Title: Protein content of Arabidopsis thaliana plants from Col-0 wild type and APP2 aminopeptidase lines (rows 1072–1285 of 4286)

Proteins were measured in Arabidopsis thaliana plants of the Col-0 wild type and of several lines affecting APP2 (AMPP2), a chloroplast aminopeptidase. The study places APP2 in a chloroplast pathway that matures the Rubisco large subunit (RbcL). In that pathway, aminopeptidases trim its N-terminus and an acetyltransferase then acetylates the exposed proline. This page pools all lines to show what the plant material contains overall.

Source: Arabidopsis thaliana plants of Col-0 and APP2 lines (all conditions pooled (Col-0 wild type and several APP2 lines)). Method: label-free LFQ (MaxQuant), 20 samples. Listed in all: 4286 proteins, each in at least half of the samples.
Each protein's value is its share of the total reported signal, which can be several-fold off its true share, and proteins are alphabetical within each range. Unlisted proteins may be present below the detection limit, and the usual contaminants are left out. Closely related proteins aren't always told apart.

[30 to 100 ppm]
gene	protein name
ABCG36	ABC transporter G family member 36
ABCI7	Protein ABCI7, chloroplastic
ACCT2	Acetyl-CoA acetyltransferase 2
ACLA-1	ATP-citrate synthase alpha chain protein 1
AGAL3	Alpha-galactosidase 3
AHA11	ATPase 11, plasma membrane-type
AHA2	ATPase 2, plasma membrane-type
ALATS	Alanine--tRNA ligase
ALY1	THO complex subunit 4A
AMC4	Metacaspase-4
AOC4	Allene oxide cyclase 4, chloroplastic
APG	GDSL esterase/lipase APG
APK1	Adenylyl-sulfate kinase 1, chloroplastic
APR2	5'-adenylylsulfate reductase 2, chloroplastic
ASNAP2	Alpha-soluble NSF attachment protein 2
At1g01080	RNA-binding (RRM/RBD/RNP motifs) family protein
AT1G03220.1_neo1	secreted aspartic protease 2
AT1G06690.1_neo1	
At1g09620	Leucine--tRNA ligase, cytoplasmic
At1g13930	Nodulin-related protein 2
At1g14345	NAD(P)-linked oxidoreductase superfamily protein
At1g21670	(thale cress) hypothetical protein
At1g22410	Phospho-2-dehydro-3-deoxyheptonate aldolase
At1g26550	Peptidyl-prolyl cis-trans isomerase
At1g30630	Coatomer subunit epsilon-1
At1g48610	Putative DNA-binding protein At1g48610
At1g52740/H2AV/At2g38810	Probable histone H2A variant 3
At1g54500	At1g54500/F20D21_31
At1g58270	Expressed protein
At1g64680	At1g64680
At1g66430	Probable fructokinase-6, chloroplastic
AT1G70770.2	
AT1G80480	plastid transcriptionally active 17
At2g18110	Elongation factor 1-delta 2
AT2G20270.1_neo1	
At2g20690	Riboflavin synthase
At2g21250	NAD(P)-linked oxidoreductase superfamily protein
At2g21960	Expressed protein
AT2G26740.1	soluble epoxide hydrolase
AT2G30200.1_neo1	EMBRYO DEFECTIVE 3147, malonyl CoA-ACP malonyltransferase
At2g30695	peptidylprolyl isomerase
At2g32240	PAMP-INDUCED COILED COIL
At2g37500	Arginine biosynthesis bifunctional protein ArgJ, chloroplastic
At2g40290	Eukaryotic translation initiation factor 2 subunit alpha homolog
At2g40660	Nucleic acid-binding, OB-fold-like protein
At2g44640	Expressed protein
At3g05900	Uncharacterized protein
At3g07230	Wound-induced basic protein
At3g11710	Lysine--tRNA ligase, cytoplasmic
At3g12345	(thale cress) hypothetical protein
AT3G28300.1	
At3g48140	(thale cress) hypothetical protein
AT3G55040.1_neo1	
At3g59780	Rhodanese/Cell cycle control phosphatase superfamily protein
At4g08520/At1g60970	Coatomer subunit zeta-3
At4g10480	Nascent polypeptide-associated complex subunit alpha-like protein 4
At4g16800	Probable enoyl-CoA hydratase 2, mitochondrial
At4g20830	Berberine bridge enzyme-like 19
At4g21105	Cytochrome-c oxidase/ electron carrier
At4g25900	glucose-6-phosphate 1-epimerase
AT4G31530	Relaxation of qH
At4g34920	Phosphatidylinositol-specific phospholipase C X domain-containing protein
At4g39970	Haloacid dehalogenase-like hydrolase domain-containing protein At4g39970
At5g06060	Tropinone reductase homolog At5g06060
At5g08650	Translation factor GUF1 homolog, chloroplastic
At5g13850	Nascent polypeptide-associated complex subunit alpha-like protein 3
At5g14260	Uncharacterized protein At5g14260
At5g16010	3-oxo-5-alpha-steroid 4-dehydrogenase family protein
At5g19370	Rhodanese-like/PpiC domain-containing protein 12, chloroplastic
At5g35970	AT5G35970 protein
AT5G40450	Regulator of bulb biogenesis1
At5g45170	Haloacid dehalogenase-like hydrolase (HAD) superfamily protein
At5g46580	Pentatricopeptide repeat-containing protein At5g46580, chloroplastic
At5g52840	Probable NADH dehydrogenase [ubiquinone] 1 alpha subcomplex subunit 5, mitochondrial
AT5G59613.2	
At5g59870	Probable histone H2A.7
AXS1	UDP-D-apiose/UDP-D-xylose synthase 1
BGAL1	Beta-galactosidase 1
BIP1	Heat shock 70 kDa protein BIP1
CBSX2	CBS domain-containing protein CBSX2, chloroplastic
CCT2	T-complex protein 1 subunit beta
CCT3	T-complex protein 1 subunit gamma
CCT8	T-complex protein 1 subunit theta
CHLI2	Magnesium-chelatase subunit ChlI-2, chloroplastic
CLPB3	Chaperone protein ClpB3, chloroplastic
CML12	Calmodulin-like protein 12
CML13/CML14	Probable calcium-binding protein CML13
CP31B	RNA-binding protein CP31B, chloroplastic
CuAOalpha2	Amine oxidase [copper-containing] alpha 2, peroxisomal
CYP28	Peptidyl-prolyl cis-trans isomerase CYP28, chloroplastic
CYP37	Peptidyl-prolyl cis-trans isomerase CYP37, chloroplastic
CYSTM8/PCC1	Protein CYSTEINE-RICH TRANSMEMBRANE MODULE 8
CYTC-1	Cytochrome c-1
DAAT	D-amino-acid transaminase, chloroplastic
DDI1	Protein DNA-DAMAGE INDUCIBLE 1
DHQS	3-dehydroquinate synthase, chloroplastic
DIR20/DIR22	Dirigent protein 20
EIF2B	Eukaryotic translation initiation factor 2 subunit beta
ELF5A-3	Eukaryotic translation initiation factor 5A-3
EXPA1	Expansin-A1
FAD7	sn-2 acyl-lipid omega-3 desaturase (ferredoxin), chloroplastic
FAX2	Protein FATTY ACID EXPORT 2, chloroplastic
FER1	Ferritin-1, chloroplastic
FER3	Ferritin-3, chloroplastic
FIB1	rRNA 2'-O-methyltransferase fibrillarin 1
FKBP18	Peptidyl-prolyl cis-trans isomerase FKBP18, chloroplastic
FKBP20-2	Peptidyl-prolyl cis-trans isomerase FKBP20-2, chloroplastic
FLA7	Fasciclin-like arabinogalactan protein 7
FPS1	Farnesyl pyrophosphate synthase 1, mitochondrial
FQR1	NAD(P)H dehydrogenase (quinone) FQR1
GDH1	Glutamate dehydrogenase 1
GDI1	Guanosine nucleotide diphosphate dissociation inhibitor 1
GGP1	Gamma-glutamyl peptidase 1
GRXC4	Glutaredoxin-C4
GSH2	Glutathione synthetase, chloroplastic
GSL-OH	Probable 2-oxoacid dependent dioxygenase
HEXO3	Beta-hexosaminidase 3
HIRD11	Dehydrin HIRD11
HISN1A	ATP phosphoribosyltransferase 1, chloroplastic
HPR2	Glyoxylate/hydroxypyruvate reductase A HPR2
HSK	Homoserine kinase
HSP70-15	Heat shock 70 kDa protein 15
IAR4	Pyruvate dehydrogenase E1 component subunit alpha-2, mitochondrial
IMPA2	Importin subunit alpha-2
LHCA6	Photosystem I chlorophyll a/b-binding protein 6, chloroplastic
LTD	Protein LHCP TRANSLOCATION DEFECT
LTPG1	Non-specific lipid transfer protein GPI-anchored 1
LYSA2	Diaminopimelate decarboxylase 2, chloroplastic
MFP1	MAR-binding filament-like protein 1
MORF8	Multiple organellar RNA editing factor 8, chloroplastic/mitochondrial
nad9arabC	
NCL	Sodium/calcium exchanger NCL
ndhI	NAD(P)H-quinone oxidoreductase subunit I, chloroplastic
ndhN	NAD(P)H-quinone oxidoreductase subunit N, chloroplastic
ndhS	NAD(P)H-quinone oxidoreductase subunit S, chloroplastic
NHL3	NDR1/HIN1-like protein 3
NLP3	Omega-amidase, chloroplastic
NPSN13	Novel plant SNARE 13
NTF2A	Nuclear transport factor 2A
NTF2B	Nuclear transport factor 2B
NTR2	Thioredoxin reductase 2
NTRC	NADPH-dependent thioredoxin reductase 3
OASC	Cysteine synthase, mitochondrial
OMT1	Flavone 3'-O-methyltransferase 1
OST48	Dolichyl-diphosphooligosaccharide--protein glycosyltransferase 48 kDa subunit
OVA3	Glutamate--tRNA ligase, chloroplastic/mitochondrial
OVA6	Proline--tRNA ligase, chloroplastic/mitochondrial
PAG1	Proteasome subunit alpha type-3
PCS1	Glutathione gamma-glutamylcysteinyltransferase 1
PDIL1-2	Protein disulfide isomerase-like 1-2
PDIL1-4	Protein disulfide isomerase-like 1-4
PGD1	6-phosphogluconate dehydrogenase, decarboxylating 1, chloroplastic
PGD3	6-phosphogluconate dehydrogenase, decarboxylating 3, chloroplastic
PGM2	Probable 2,3-bisphosphoglycerate-independent phosphoglycerate mutase 2
PI4KA1	Phosphatidylinositol 4-kinase alpha 1
PK	Pyridoxal kinase
PKP2	Plastidial pyruvate kinase 2
PNP1	Polyribonucleotide nucleotidyltransferase 1, chloroplastic
PNSB1	Photosynthetic NDH subunit of subcomplex B 1, chloroplastic
PPD1	PsbP domain-containing protein 1, chloroplastic
PPD4	PsbP domain-containing protein 4, chloroplastic
PPD5	PsbP domain-containing protein 5, chloroplastic
PPI1	Proton pump-interactor 1
PRXIIB	Peroxiredoxin-2B
PYG7	Tetratricopeptide repeat domain-containing protein PYG7, chloroplastic
RABB1C	Ras-related protein RABB1c
RABG3F	Ras-related protein RABG3f
RABH1B	Ras-related protein RABH1b
REC1	Protein REDUCED CHLOROPLAST COVERAGE 1
RH6	DEAD-box ATP-dependent RNA helicase 6
RPL17A	Large ribosomal subunit protein uL22z
RPL31B/RPL31A	Large ribosomal subunit protein eL31y
RPN10	26S proteasome non-ATPase regulatory subunit 4 homolog
RPN12A	26S proteasome non-ATPase regulatory subunit 8 homolog A
RPN1A	26S proteasome non-ATPase regulatory subunit 2 homolog A
RPN2	Dolichyl-diphosphooligosaccharide--protein glycosyltransferase subunit 2
RPN7	26S proteasome non-ATPase regulatory subunit 6 homolog
RPS11C	Small ribosomal subunit protein uS17x
RPS19B	Small ribosomal subunit protein eS19y
RPS19C	Small ribosomal subunit protein eS19x
RPT3	26S proteasome regulatory subunit 6B homolog
SAMC1	S-adenosylmethionine carrier 1, chloroplastic/mitochondrial
SBP1	Selenium-binding protein 1
SBT1.7	Subtilisin-like protease SBT1.7
SDH1-1	Succinate dehydrogenase [ubiquinone] flavoprotein subunit 1, mitochondrial
SEC8	Exocyst complex component SEC8
SKP1A	SKP1-like protein 1A
SMT1	Cycloartenol-C-24-methyltransferase
SPP2	Probable sucrose-phosphatase 2
STIC2	Nucleoid-associated protein At2g24020, chloroplastic
STR11	Rhodanese-like domain-containing protein 11, chloroplastic
STR2	Thiosulfate/3-mercaptopyruvate sulfurtransferase 2
SUR1	S-alkyl-thiohydroximate lyase SUR1
SYNC1	Asparagine--tRNA ligase, cytoplasmic 1
SYP22	Syntaxin-22
TIF3F1	Eukaryotic translation initiation factor 3 subunit F
TIF3H1	Eukaryotic translation initiation factor 3 subunit H
TIF4A-2	Eukaryotic initiation factor 4A-2
TIL	Temperature-induced lipocalin-1
TIR	Toll/interleukin-1 receptor-like protein
TL20.3	Thylakoid lumenal protein TL20.3, chloroplastic
TMN9	Transmembrane 9 superfamily member 9
UBA1	Ubiquitin-activating enzyme E1 1
UCRY	Cytochrome b-c1 complex subunit 10, mitochondrial
UEV1D	Ubiquitin-conjugating enzyme E2 variant 1D
UPP	Uracil phosphoribosyltransferase, chloroplastic
UXS3	UDP-glucuronic acid decarboxylase 3
VDAC4	Mitochondrial outer membrane protein porin 4
VHA-d1	V-type proton ATPase subunit d1
VLN2	Villin-2
VSR4/VSR3	Vacuolar-sorting receptor 4
XTH6	Probable xyloglucan endotransglucosylase/hydrolase protein 6
ZDS1	Zeta-carotene desaturase, chloroplastic/chromoplastic
ZEP	Zeaxanthin epoxidase, chloroplastic